Title: Orotidine 5'-monophosphate

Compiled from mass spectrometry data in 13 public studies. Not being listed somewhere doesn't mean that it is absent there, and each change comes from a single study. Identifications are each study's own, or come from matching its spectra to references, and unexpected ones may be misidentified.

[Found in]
  infected red blood cells (Plasmodium falciparum with Homo sapiens): 6 studies
  pancreas (Homo sapiens): 1 study
  blood plasma (Homo sapiens): 1 study
  liver (Mus musculus): 1 study
  brown adipose tissue (Mus musculus): 1 study
  hematopoietic stem and progenitor cells (Mus musculus): 1 study
  bone marrow-derived macrophages (Mus musculus): 1 study
  infected red blood cells (Plasmodium falciparum): 1 study

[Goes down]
  febrile malaria in transmission season vs asymptomatic infection at end of dry season, in blood plasma of Malian individuals infected with Plasmodium falciparum: 2.7-fold (n=12)
  MMV019721 (10x IC50, 2.5 h) vs untreated, in magnetically enriched Plasmodium falciparum 3D7-infected human red blood cells in culture: 4.9-fold (n=6)
  MMV084978 (10x IC50, 2.5 h) vs untreated, in magnetically enriched Plasmodium falciparum 3D7-infected human red blood cells in culture: 20-fold (n=6)
  RYL-552 (10x IC50, 2.5 h) vs untreated, in MACS-purified trophozoite-stage Plasmodium falciparum-infected red blood cells from culture: 2.1-fold (n=3)
  TCMDC-124553 (10x IC50, 2.5 h) vs no drug, in purified 3D7 Plasmodium falciparum-infected human red blood cells: 2.6-fold (n=3)
  ZY19489 (10x IC50, 2.5 h) vs no drug, in MACS-purified trophozoite-stage Plasmodium falciparum Dd2 infected red blood cells: 3.9-fold (n=3)
  atovaquone (10x IC50, 2.5 h) vs no drug, in MACS-purified trophozoite-stage Plasmodium falciparum Dd2 infected red blood cells: 3.2-fold (n=3)